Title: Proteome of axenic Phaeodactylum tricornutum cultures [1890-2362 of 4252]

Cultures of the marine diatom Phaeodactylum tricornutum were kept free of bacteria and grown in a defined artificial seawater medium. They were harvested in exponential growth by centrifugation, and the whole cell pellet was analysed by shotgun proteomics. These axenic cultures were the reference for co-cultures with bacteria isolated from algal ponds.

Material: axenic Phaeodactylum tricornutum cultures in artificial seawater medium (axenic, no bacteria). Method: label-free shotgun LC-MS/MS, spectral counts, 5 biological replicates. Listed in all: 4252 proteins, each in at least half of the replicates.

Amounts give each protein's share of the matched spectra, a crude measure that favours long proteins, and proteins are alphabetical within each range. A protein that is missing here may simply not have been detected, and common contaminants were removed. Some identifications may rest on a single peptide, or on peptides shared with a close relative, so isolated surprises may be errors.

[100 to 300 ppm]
ATPase subunit 6 (mitochondrion) (ADY18510.1); Predicted protein {ECO:0000313 (CDKA1); Dolichyl-phosphate mannosyltransferase {ECO:0000313 (DPM1); Fructose-1,6-bisphosphatase {ECO:0000313 (FBPC3); Glyoxalase {ECO:0000313 (GLO_2); Glutaredoxin {ECO:0000313 (GLRXC2); Uroporphyrinogen decarboxylase {ECO:0000256 (HEME_1); Heat shock protein Hsp20 {ECO:0000313 (HSP20A); Predicted protein {ECO:0000313 (HUFD2); Protein fucoxanthin chlorophyll a/c protein {ECO:0000313 (LHCR2); Methylmalonate semialdhyde dehydrogenase {ECO:0000313 (MMSDH); Nucleotide transporter 1 {ECO:0000313 (NTT1); Predicted protein {ECO:0000313 (Phatr3_draftJ1639.p1); Predicted protein {ECO:0000313 (Phatr3_draftJ371.p1); Phatr3_EG00291.p1; Phatr3_EG00408.p1; Phatr3_EG00589.p1; Phatr3_EG00599.p1; Phatr3_EG00849.p1; Phatr3_EG01012.p1; Phatr3_EG01208.p1; Phatr3_EG01275.p1; Phatr3_EG01286.p1; Phatr3_EG01287.p1; Phatr3_EG01459.p1; Phatr3_EG01672.p1; Phatr3_EG01719.p1; Phatr3_EG01881.p1; Predicted protein {ECO:0000313 (Phatr3_EG01894.p1).
Phatr3_EG01945.p1; Gag protein {ECO:0000313 (Phatr3_EG01974.p1); Phatr3_EG02035.p1; Predicted protein {ECO:0000313 (Phatr3_EG02172.p1); Predicted protein {ECO:0000313 (Phatr3_EG02181.p1); Predicted protein {ECO:0000313 (Phatr3_EG02253.p1); Predicted protein {ECO:0000313 (Phatr3_EG02272.p1); Predicted protein {ECO:0000313 (Phatr3_EG02276.p1); Predicted protein {ECO:0000313 (Phatr3_EG02295.p1); Predicted protein {ECO:0000313 (Phatr3_EG02328.p1); Phatr3_EG02434.p1; Predicted protein {ECO:0000313 (Phatr3_EG02444.p1); Predicted protein {ECO:0000313 (Phatr3_EG02533.p1); Phatr3_EG02542.p1; Predicted protein {ECO:0000313 (Phatr3_EG02614.p1); Predicted protein {ECO:0000313 (Phatr3_EG02617.p1); Predicted protein {ECO:0000313 (Phatr3_EG02635.p1); Fasciclin domain-containing protein {ECO:0000313 (Phatr3_EG02655.p1); Predicted protein {ECO:0000313 (Phatr3_EG02656.p1); Phatr3_J10024.p1; Phatr3_J10531.p1; Predicted protein {ECO:0000313 (Phatr3_J10893.p1); Predicted protein {ECO:0000313 (Phatr3_J11144.p1); Phatr3_J11901.p1; Phatr3_J12028.p1; Phatr3_J12095.p1; Predicted protein {ECO:0000313 (Phatr3_J12121.p1); Predicted protein {ECO:0000313 (Phatr3_J12172.p1); Predicted protein {ECO:0000313 (Phatr3_J12238.p1).
Predicted protein {ECO:0000313 (Phatr3_J12887.p1); Phatr3_J12894.p1; Predicted protein {ECO:0000313 (Phatr3_J12969.p1); Glutathione peroxidase {ECO:0000256 (Phatr3_J13005.p1); Predicted protein {ECO:0000313 (Phatr3_J13095.p1); Phatr3_J13365.p1; Anthranilate phosphoribosyltransferase {ECO:0000313 (Phatr3_J14230.p1); Predicted protein {ECO:0000313 (Phatr3_J14535.p1); Predicted protein {ECO:0000313 (Phatr3_J14626.p1); Predicted protein {ECO:0000313 (Phatr3_J14770.p1); Predicted protein {ECO:0000313 (Phatr3_J14927.p1); Predicted protein {ECO:0000313 (Phatr3_J15019.p1); Phatr3_J15081.p1; Predicted protein {ECO:0000313 (Phatr3_J15083.p1); Predicted protein {ECO:0000313 (Phatr3_J15688.p1); Phatr3_J16032.p1; Predicted protein {ECO:0000313 (Phatr3_J1784.p1); Predicted protein {ECO:0000313 (Phatr3_J18808.p1); Serine/threonine-protein phosphatase {ECO:0000256 (Phatr3_J18899.p1); Predicted protein {ECO:0000313 (Phatr3_J19103.p1); Phatr3_J19982.p1; Predicted protein {ECO:0000313 (Phatr3_J23748.p1); Predicted protein {ECO:0000313 (Phatr3_J27659.p1); Chloride channel protein {ECO:0000256 (Phatr3_J28245.p1); Phatr3_J2936.p1; Predicted protein {ECO:0000313 (Phatr3_J29660.p1); Peptidyl-prolyl cis-trans isomerase {ECO:0000256 (Phatr3_J30615.p1); Predicted protein {ECO:0000313 (Phatr3_J31632.p1); Inosine-5'-monophosphate dehydrogenase {ECO:0000256 (Phatr3_J31718.p1).
Predicted protein {ECO:0000313 (Phatr3_J31963.p1); Predicted protein {ECO:0000313 (Phatr3_J31987.p1); Predicted protein {ECO:0000313 (Phatr3_J32237.p1); Predicted protein {ECO:0000313 (Phatr3_J3267.p1); Predicted protein {ECO:0000313 (Phatr3_J33014.p1); Predicted protein {ECO:0000313 (Phatr3_J33400.p1); Predicted protein {ECO:0000313 (Phatr3_J33525.p1); Predicted protein {ECO:0000313 (Phatr3_J33920.p1); Predicted protein {ECO:0000313 (Phatr3_J34014.p1); Predicted protein {ECO:0000313 (Phatr3_J34028.p1); Predicted protein {ECO:0000313 (Phatr3_J34270.p1); Predicted protein {ECO:0000313 (Phatr3_J34932.p1); Predicted protein {ECO:0000313 (Phatr3_J35156.p1); Predicted protein {ECO:0000313 (Phatr3_J35566.p1); Predicted protein {ECO:0000313 (Phatr3_J36080.p1); Predicted protein {ECO:0000313 (Phatr3_J36168.p1); Predicted protein {ECO:0000313 (Phatr3_J36420.p1); Predicted protein {ECO:0000313 (Phatr3_J36743.p1); Predicted protein {ECO:0000313 (Phatr3_J37018.p1); Predicted protein {ECO:0000313 (Phatr3_J37608.p1); Predicted protein {ECO:0000313 (Phatr3_J37671.p1); Predicted protein {ECO:0000313 (Phatr3_J37835.p1); Predicted protein {ECO:0000313 (Phatr3_J38085.p1); Predicted protein {ECO:0000313 (Phatr3_J38166.p1); Predicted protein {ECO:0000313 (Phatr3_J38280.p1); Predicted protein {ECO:0000313 (Phatr3_J38736.p1); Predicted protein {ECO:0000313 (Phatr3_J38930.p1); Predicted protein {ECO:0000313 (Phatr3_J39131.p1); Predicted protein {ECO:0000313 (Phatr3_J39282.p1).
Predicted protein {ECO:0000313 (Phatr3_J39325.p1); Ubiquitin carboxyl-terminal hydrolase {ECO:0000256 (Phatr3_J40154.p1); Predicted protein {ECO:0000313 (Phatr3_J40656.p1); Predicted protein {ECO:0000313 (Phatr3_J42129.p1); Predicted protein {ECO:0000313 (Phatr3_J42559.p1); Predicted protein {ECO:0000313 (Phatr3_J42606.p1); Predicted protein {ECO:0000313 (Phatr3_J42781.p1); Predicted protein {ECO:0000313 (Phatr3_J42970.p1); Predicted protein {ECO:0000313 (Phatr3_J42975.p1); Predicted protein {ECO:0000313 (Phatr3_J43038.p1); Predicted protein {ECO:0000313 (Phatr3_J43140.p1); Phatr3_J43143.p1; Predicted protein {ECO:0000313 (Phatr3_J43164.p1); Predicted protein {ECO:0000313 (Phatr3_J43181.p1); Probable chorismate mutase {ECO:0000313 (Phatr3_J43277.p1); Predicted protein {ECO:0000313 (Phatr3_J43348.p1); Predicted protein {ECO:0000313 (Phatr3_J43420.p1); Predicted protein {ECO:0000313 (Phatr3_J43425.p1); Predicted protein {ECO:0000313 (Phatr3_J43490.p1); Predicted protein {ECO:0000313 (Phatr3_J43509.p1); Branched-chain-amino-acid aminotransferase {ECO:0000256 (Phatr3_J43697.p1); Predicted protein {ECO:0000313 (Phatr3_J43698.p1); Predicted protein {ECO:0000313 (Phatr3_J43743.p1); Predicted protein {ECO:0000313 (Phatr3_J44046.p1); Predicted protein {ECO:0000313 (Phatr3_J44086.p1); Predicted protein {ECO:0000313 (Phatr3_J44323.p1); Phatr3_J44387.p1; Predicted protein {ECO:0000313 (Phatr3_J44427.p1); Predicted protein {ECO:0000313 (Phatr3_J44450.p1).
Predicted protein {ECO:0000313 (Phatr3_J44673.p1); Predicted protein {ECO:0000313 (Phatr3_J44773.p1); Predicted protein {ECO:0000313 (Phatr3_J44899.p1); Predicted protein {ECO:0000313 (Phatr3_J44936.p1); Predicted protein {ECO:0000313 (Phatr3_J44968.p1); Predicted protein {ECO:0000313 (Phatr3_J45205.p1); Predicted protein {ECO:0000313 (Phatr3_J45215.p1); Predicted protein {ECO:0000313 (Phatr3_J45697.p1); Predicted protein {ECO:0000313 (Phatr3_J45722.p1); Predicted protein {ECO:0000313 (Phatr3_J45777.p1); Predicted protein {ECO:0000313 (Phatr3_J45887.p1); Predicted protein {ECO:0000313 (Phatr3_J45899.p1); Carboxypeptidase {ECO:0000256 (Phatr3_J45960.p1); Predicted protein {ECO:0000313 (Phatr3_J45986.p1); Predicted protein {ECO:0000313 (Phatr3_J46071.p1); Predicted protein {ECO:0000313 (Phatr3_J46173.p1); Predicted protein {ECO:0000313 (Phatr3_J46382.p1); Predicted protein {ECO:0000313 (Phatr3_J46405.p1); Translation initiation factor eif-2bgamma {ECO:0000313 (Phatr3_J46479.p1); Predicted protein {ECO:0000313 (Phatr3_J46597.p1); Predicted protein {ECO:0000313 (Phatr3_J46625.p1); Predicted protein {ECO:0000313 (Phatr3_J46656.p1); Predicted protein {ECO:0000313 (Phatr3_J46687.p1); Predicted protein {ECO:0000313 (Phatr3_J46694.p1); Predicted protein {ECO:0000313 (Phatr3_J46698.p1); Predicted protein {ECO:0000313 (Phatr3_J46707.p1); Predicted protein {ECO:0000313 (Phatr3_J47039.p1); Predicted protein {ECO:0000313 (Phatr3_J47249.p1); Predicted protein {ECO:0000313 (Phatr3_J47328.p1).
Predicted protein {ECO:0000313 (Phatr3_J47341.p1); Predicted protein {ECO:0000313 (Phatr3_J47430.p1); Predicted protein {ECO:0000313 (Phatr3_J47436.p1); Predicted protein {ECO:0000313 (Phatr3_J47520.p1); Predicted protein {ECO:0000313 (Phatr3_J47546.p1); Predicted protein {ECO:0000313 (Phatr3_J47648.p1); Predicted protein {ECO:0000313 (Phatr3_J47710.p1); Predicted protein {ECO:0000313 (Phatr3_J48042.p1); Predicted protein {ECO:0000313 (Phatr3_J48208.p1); Predicted protein {ECO:0000313 (Phatr3_J48305.p1); Predicted protein {ECO:0000313 (Phatr3_J48445.p1); Predicted protein {ECO:0000313 (Phatr3_J48489.p1); Predicted protein {ECO:0000313 (Phatr3_J48511.p1); Predicted protein {ECO:0000313 (Phatr3_J48517.p1); Predicted protein {ECO:0000313 (Phatr3_J48613.p1); Predicted protein {ECO:0000313 (Phatr3_J48766.p1); Predicted protein {ECO:0000313 (Phatr3_J48802.p1); Predicted protein {ECO:0000313 (Phatr3_J48806.p1); Reductase with NAD or NADP as acceptor {ECO:0000313 (Phatr3_J48864.p1); Predicted protein {ECO:0000313 (Phatr3_J48876.p1); Predicted protein {ECO:0000313 (Phatr3_J49037.p1); Predicted protein {ECO:0000313 (Phatr3_J49065.p1); Predicted protein {ECO:0000313 (Phatr3_J49158.p1); Predicted protein {ECO:0000313 (Phatr3_J49254.p1); Predicted protein {ECO:0000313 (Phatr3_J49342.p1); Nucleoside-diphosphate-sugar epimerases-like protein {ECO:0000313 (Phatr3_J49437.p1); Predicted protein {ECO:0000313 (Phatr3_J49656.p1); Predicted protein {ECO:0000313 (Phatr3_J49829.p1); Predicted protein {ECO:0000313 (Phatr3_J49857.p1).
Predicted protein {ECO:0000313 (Phatr3_J49871.p1); Predicted protein {ECO:0000313 (Phatr3_J50076.p1); Predicted protein {ECO:0000313 (Phatr3_J50336.p1); Predicted protein {ECO:0000313 (Phatr3_J50463.p1); Predicted protein {ECO:0000313 (Phatr3_J50493.p1); Predicted protein {ECO:0000313 (Phatr3_J51277.p1); Predicted protein {ECO:0000313 (Phatr3_J51280.p1); Methylmalonyl-coa mutase {ECO:0000313 (Phatr3_J51830.p1); Predicted protein {ECO:0000313 (Phatr3_J52200.p1); Lysophospholipase {ECO:0000313 (Phatr3_J52268.p1); Beta-glucosidase {ECO:0000313 (Phatr3_J545.p1); Predicted protein {ECO:0000313 (Phatr3_J5769.p1); Predicted protein {ECO:0000313 (Phatr3_J6457.p1); Predicted protein {ECO:0000313 (Phatr3_J7292.p1); Predicted protein {ECO:0000313 (Phatr3_J8363.p1); Predicted protein {ECO:0000313 (Phatr3_J8770.p1); Predicted protein {ECO:0000313 (Phatr3_J8802.p1); Predicted protein {ECO:0000313 (Phatr3_J9241.p1); Predicted protein {ECO:0000313 (Phatr3_J9246.p1); Predicted protein {ECO:0000313 (RAB18); Predicted protein {ECO:0000313 (RAB1B); Predicted protein {ECO:0000313 (RAB7); Large ribosomal subunit protein bL19c (rpl19); Small ribosomal subunit protein bS20c (rps20); Succinate semialdehyde dehydrogenase {ECO:0000313 (SSDH); TRD3; Photosystem I assembly protein Ycf4 (ycf4).

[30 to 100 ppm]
NADH dehydrogenase subunit 11 (mitochondrion) (ADY18530.1); Acyl-coenzyme A oxidase {ECO:0000256 (AOX1); Class II CPD photolyase {ECO:0000313 (CPD3); Carotenoid isomerase {ECO:0000313 (CRTISO4); COP9 SigNalosome subunit 5 {ECO:0000313 (CSN5); Frustulin 3 {ECO:0000313 (FRU3); Ferredoxin-thioredoxin reductase, catalytic chain {ECO:0000256 (FTRB); Precursor of fumarase fumarase {ECO:0000313 (FUM1); Histone H2A {ECO:0000256 (H2A-M1); Uroporphyrinogen-iii synthase {ECO:0000313 (HEMD); Beta-ketoacyl-coa thiolase {ECO:0000313 (KCT1); Predicted protein {ECO:0000313 (MOB1); Myosin G {ECO:0000313 (MYOC3); Cytochrome b6-f complex subunit 4 (petD); Pyrophosphate-dependent phosphofructose kinase {ECO:0000313 (PFK_1); Mutase phosphoglucomutase {ECO:0000313 (PGM_1); Phatr3_draftJ1048.p1; Predicted protein {ECO:0000313 (Phatr3_draftJ116.p1); Predicted protein {ECO:0000313 (Phatr3_draftJ1628.p1); Phatr3_EG00084.p1; Phatr3_EG00136.p1; Phatr3_EG00143.p1; Phatr3_EG00215.p1; Phatr3_EG00549.p1; Phatr3_EG00761.p1; Phatr3_EG00940.p1; Phatr3_EG00999.p1; Phatr3_EG01034.p1; Phatr3_EG01046.p1.
Phatr3_EG01052.p1; Phatr3_EG01077.p1; Phatr3_EG01326.p1; Phatr3_EG01367.p1; Phatr3_EG01486.p1; Phatr3_EG01519.p1; Phatr3_EG01641.p1; Phatr3_EG01781.p1; Predicted protein {ECO:0000313 (Phatr3_EG01965.p1); Predicted protein {ECO:0000313 (Phatr3_EG02064.p1); Phatr3_EG02166.p1; Predicted protein {ECO:0000313 (Phatr3_EG02194.p1); Predicted protein {ECO:0000313 (Phatr3_EG02217.p1); Predicted protein {ECO:0000313 (Phatr3_EG02247.p1); Predicted protein {ECO:0000313 (Phatr3_EG02270.p1); Predicted protein {ECO:0000313 (Phatr3_EG02286.p1); Predicted protein {ECO:0000313 (Phatr3_EG02315.p1); Predicted protein {ECO:0000313 (Phatr3_EG02345.p1); Predicted protein {ECO:0000313 (Phatr3_EG02352.p1); Predicted protein {ECO:0000313 (Phatr3_EG02361.p1); Predicted protein {ECO:0000313 (Phatr3_EG02469.p1); Predicted protein {ECO:0000313 (Phatr3_EG02476.p1); Predicted protein {ECO:0000313 (Phatr3_EG02584.p1); Predicted protein {ECO:0000313 (Phatr3_EG02649.p1); Phatr3_J10005.p1; Predicted protein {ECO:0000313 (Phatr3_J10532.p1); Predicted protein {ECO:0000313 (Phatr3_J10567.p1); Predicted protein {ECO:0000313 (Phatr3_J10583.p1); Predicted protein {ECO:0000313 (Phatr3_J10666.p1).
Predicted protein {ECO:0000313 (Phatr3_J11192.p1); Predicted protein {ECO:0000313 (Phatr3_J11313.p1); Predicted protein {ECO:0000313 (Phatr3_J11402.p1); Predicted protein {ECO:0000313 (Phatr3_J11934.p1); Phatr3_J12577.p1; Methionine aminopeptidase {ECO:0000256 (Phatr3_J12595.p1); Predicted protein {ECO:0000313 (Phatr3_J12981.p1); Iron carrier {ECO:0000313 (Phatr3_J13034.p1); Phatr3_J13169.p1; Predicted protein {ECO:0000313 (Phatr3_J13360.p1); Predicted protein {ECO:0000313 (Phatr3_J1358.p1); Predicted protein {ECO:0000313 (Phatr3_J13602.p1); Predicted protein {ECO:0000313 (Phatr3_J13721.p1); Predicted protein {ECO:0000313 (Phatr3_J13791.p1); Predicted protein {ECO:0000313 (Phatr3_J13931.p1); Predicted protein {ECO:0000313 (Phatr3_J14917.p1); Phatr3_J15145.p1; Predicted protein {ECO:0000313 (Phatr3_J15709.p1); Predicted protein {ECO:0000313 (Phatr3_J16787.p1); Predicted protein {ECO:0000313 (Phatr3_J17215.p1); Predicted protein {ECO:0000313 (Phatr3_J17372.p1); Predicted protein {ECO:0000313 (Phatr3_J18345.p1); Phatr3_J18489.p1; Predicted protein {ECO:0000313 (Phatr3_J18533.p1); Predicted protein {ECO:0000313 (Phatr3_J19762.p1); Cytosolic Fe-S cluster assembly factor NUBP1 homolog {ECO:0000256 (Phatr3_J19821.p1); Predicted protein {ECO:0000313 (Phatr3_J20308.p1); Urea transporter {ECO:0000313 (Phatr3_J20424.p1); Predicted protein {ECO:0000313 (Phatr3_J21135.p1).
Biotin synthase {ECO:0000313 (Phatr3_J21296.p1); Predicted protein {ECO:0000313 (Phatr3_J21791.p1); Predicted protein {ECO:0000313 (Phatr3_J22019.p1); Phatr3_J22113.p1; Predicted protein {ECO:0000313 (Phatr3_J23646.p1); Predicted protein {ECO:0000313 (Phatr3_J25183.p1); Predicted protein {ECO:0000313 (Phatr3_J25217.p1); Predicted protein {ECO:0000313 (Phatr3_J25521.p1); Phatr3_J25619.p1; Predicted protein {ECO:0000313 (Phatr3_J28730.p1); Predicted protein {ECO:0000313 (Phatr3_J28743.p1); Phatr3_J30334.p1; Predicted protein {ECO:0000313 (Phatr3_J3061.p1); Predicted protein {ECO:0000313 (Phatr3_J31322.p1); Predicted protein {ECO:0000313 (Phatr3_J31465.p1); Predicted protein {ECO:0000313 (Phatr3_J31665.p1); Predicted protein {ECO:0000313 (Phatr3_J31827.p1); Predicted protein {ECO:0000313 (Phatr3_J31834.p1); Phatr3_J32272.p1; Predicted protein {ECO:0000313 (Phatr3_J32316.p1); Predicted protein {ECO:0000313 (Phatr3_J32531.p1); Predicted protein {ECO:0000313 (Phatr3_J32813.p1); Predicted protein {ECO:0000313 (Phatr3_J33214.p1); Predicted protein {ECO:0000313 (Phatr3_J33295.p1); Predicted protein {ECO:0000313 (Phatr3_J33304.p1); Predicted protein {ECO:0000313 (Phatr3_J33325.p1); Predicted protein {ECO:0000313 (Phatr3_J33535.p1); Predicted protein {ECO:0000313 (Phatr3_J33543.p1); Predicted protein {ECO:0000313 (Phatr3_J33767.p1).
Predicted protein {ECO:0000313 (Phatr3_J34157.p1); Predicted protein {ECO:0000313 (Phatr3_J34505.p1); Predicted protein {ECO:0000313 (Phatr3_J35416.p1); Predicted protein {ECO:0000313 (Phatr3_J35579.p1); Predicted protein {ECO:0000313 (Phatr3_J35627.p1); Predicted protein {ECO:0000313 (Phatr3_J35973.p1); Predicted protein {ECO:0000313 (Phatr3_J36103.p1); Predicted protein {ECO:0000313 (Phatr3_J36501.p1); Predicted protein {ECO:0000313 (Phatr3_J36666.p1); Predicted protein {ECO:0000313 (Phatr3_J38009.p1); Predicted protein {ECO:0000313 (Phatr3_J38107.p1); Predicted protein {ECO:0000313 (Phatr3_J38174.p1); Predicted protein {ECO:0000313 (Phatr3_J38325.p1); Predicted protein {ECO:0000313 (Phatr3_J38678.p1); Ubiquitin carboxyl-terminal hydrolase {ECO:0000256 (Phatr3_J3924.p1); Predicted protein {ECO:0000313 (Phatr3_J39714.p1); Predicted protein {ECO:0000313 (Phatr3_J40200.p1); Predicted protein {ECO:0000313 (Phatr3_J41069.p1); Predicted protein {ECO:0000313 (Phatr3_J41071.p1); Predicted protein {ECO:0000313 (Phatr3_J41351.p1); Predicted protein {ECO:0000313 (Phatr3_J41476.p1); Predicted protein {ECO:0000313 (Phatr3_J41745.p1); Predicted protein {ECO:0000313 (Phatr3_J42675.p1); Predicted protein {ECO:0000313 (Phatr3_J42677.p1); Predicted protein {ECO:0000313 (Phatr3_J42690.p1); Predicted protein {ECO:0000313 (Phatr3_J42770.p1); Predicted protein {ECO:0000313 (Phatr3_J42958.p1); Predicted protein {ECO:0000313 (Phatr3_J43013.p1); Phatr3_J43047.p1.
Predicted protein {ECO:0000313 (Phatr3_J43215.p1); Predicted protein {ECO:0000313 (Phatr3_J43228.p1); Predicted protein {ECO:0000313 (Phatr3_J43309.p1); Predicted protein {ECO:0000313 (Phatr3_J43532.p1); Predicted protein {ECO:0000313 (Phatr3_J43693.p1); Predicted protein {ECO:0000313 (Phatr3_J43709.p1); Predicted protein {ECO:0000313 (Phatr3_J43891.p1); Predicted protein {ECO:0000313 (Phatr3_J44072.p1); Predicted protein {ECO:0000313 (Phatr3_J44360.p1); Predicted protein {ECO:0000313 (Phatr3_J44529.p1); Predicted protein {ECO:0000313 (Phatr3_J44806.p1); Predicted protein {ECO:0000313 (Phatr3_J44926.p1); Predicted protein {ECO:0000313 (Phatr3_J44934.p1); Predicted protein {ECO:0000313 (Phatr3_J45058.p1); Predicted protein {ECO:0000313 (Phatr3_J45124.p1); Predicted protein {ECO:0000313 (Phatr3_J45332.p1); Predicted protein {ECO:0000313 (Phatr3_J45339.p1); Predicted protein {ECO:0000313 (Phatr3_J45345.p1); Predicted protein {ECO:0000313 (Phatr3_J45547.p1); Predicted protein {ECO:0000313 (Phatr3_J46059.p1); Predicted protein {ECO:0000313 (Phatr3_J46100.p1); Predicted protein {ECO:0000313 (Phatr3_J46131.p1); Predicted protein {ECO:0000313 (Phatr3_J46154.p1); Predicted protein {ECO:0000313 (Phatr3_J46160.p1); Predicted protein {ECO:0000313 (Phatr3_J46289.p1); Predicted protein {ECO:0000313 (Phatr3_J46321.p1); Predicted protein {ECO:0000313 (Phatr3_J46343.p1); Phatr3_J46389.p1; Predicted protein {ECO:0000313 (Phatr3_J46491.p1).
Predicted protein {ECO:0000313 (Phatr3_J46513.p1); Predicted protein {ECO:0000313 (Phatr3_J46600.p1); Predicted protein {ECO:0000313 (Phatr3_J46613.p1); Predicted protein {ECO:0000313 (Phatr3_J46664.p1); Predicted protein {ECO:0000313 (Phatr3_J46699.p1); Predicted protein {ECO:0000313 (Phatr3_J46770.p1); Predicted protein {ECO:0000313 (Phatr3_J46858.p1); Predicted protein {ECO:0000313 (Phatr3_J46991.p1); Predicted protein {ECO:0000313 (Phatr3_J47022.p1); Predicted protein {ECO:0000313 (Phatr3_J47129.p1); Predicted protein {ECO:0000313 (Phatr3_J47141.p1); Phatr3_J47145.p1; Predicted protein {ECO:0000313 (Phatr3_J47199.p1); Predicted protein {ECO:0000313 (Phatr3_J47263.p1); Predicted protein {ECO:0000313 (Phatr3_J47275.p1); Predicted protein {ECO:0000313 (Phatr3_J47338.p1); Predicted protein {ECO:0000313 (Phatr3_J47363.p1); Predicted protein {ECO:0000313 (Phatr3_J47448.p1); Predicted protein {ECO:0000313 (Phatr3_J47655.p1); Predicted protein {ECO:0000313 (Phatr3_J47675.p1); Predicted protein {ECO:0000313 (Phatr3_J47875.p1); Predicted protein {ECO:0000313 (Phatr3_J48166.p1); Predicted protein {ECO:0000313 (Phatr3_J48485.p1); Predicted protein {ECO:0000313 (Phatr3_J48692.p1); Predicted protein {ECO:0000313 (Phatr3_J49121.p1); Predicted protein {ECO:0000313 (Phatr3_J49297.p1); Predicted protein {ECO:0000313 (Phatr3_J49396.p1); Predicted protein {ECO:0000313 (Phatr3_J49552.p1); Predicted protein {ECO:0000313 (Phatr3_J4956.p1).
Predicted protein {ECO:0000313 (Phatr3_J49726.p1); Predicted protein {ECO:0000313 (Phatr3_J49827.p1); Phatr3_J49832.p1; Predicted protein {ECO:0000313 (Phatr3_J50397.p1); Predicted protein {ECO:0000313 (Phatr3_J50498.p1); Predicted protein {ECO:0000313 (Phatr3_J50512.p1); Serine/threonine-protein phosphatase {ECO:0000256 (Phatr3_J51017.p1); Short-chain dehydrogenase/reductase {ECO:0000313 (Phatr3_J51560.p1); Cytochrome P450 {ECO:0000313 (Phatr3_J51757.p1); Alpha glucosidase II {ECO:0000313 (Phatr3_J54169.p1); Udp-n-acetylglucosamine pyrophosphorylase {ECO:0000313 (Phatr3_J54703.p1); Predicted protein {ECO:0000313 (Phatr3_J54855.p1); Predicted protein {ECO:0000313 (Phatr3_J55010.p1); Pap-fibrillin-ii {ECO:0000313 (Phatr3_J55153.p1); Predicted protein {ECO:0000313 (Phatr3_J6402.p1); Predicted protein {ECO:0000313 (Phatr3_J6756.p1); Phatr3_J7026.p1; Predicted protein {ECO:0000313 (Phatr3_J7426.p1); Peptidyl-prolyl cis-trans isomerase {ECO:0000256 (Phatr3_J7876.p1); Predicted protein {ECO:0000313 (Phatr3_J8596.p1); Glycerol-3-phosphate dehydrogenase (Phatr3_J8975.p1); Predicted protein {ECO:0000313 (Phatr3_J8976.p1); Predicted protein {ECO:0000313 (Phatr3_J8990.p1); Predicted protein {ECO:0000313 (Phatr3_J9123.p1); Predicted protein {ECO:0000313 (Phatr3_J9372.p1); Predicted protein {ECO:0000313 (Phatr3_J9649.p1); Translation factor GUF1 homolog, mitochondrial (PHATRDRAFT_22622); Phenylalanyl-trna synthetase class IIc family protein {ECO:0000313 (PHERS); Mannose-6-phosphate isomerase {ECO:0000256 (PMI1).
Phytoene synthase {ECO:0000313 (PSY); Uridine-5-monophosphate synthase {ECO:0000313 (PTUMPS); Predicted protein {ECO:0000313 (RFC2); Predicted protein {ECO:0000313 (RPA2); DNA-directed RNA polymerase subunit alpha (rpoA); Small ribosomal subunit protein uS10c (rps10); Predicted protein {ECO:0000313 (SEC13); Cysteine desulfurase for iron-sulfur cluster formation suf {ECO:0000313 (SUFS); Sad1 and UNC84 domain containing {ECO:0000313 (UNC84/SAD1); Violaxanthin deepoxidase-related, chloroplast {ECO:0000313 (VDR); hypothetical protein PhtrCp016 (chloroplast) (YP_874373.1).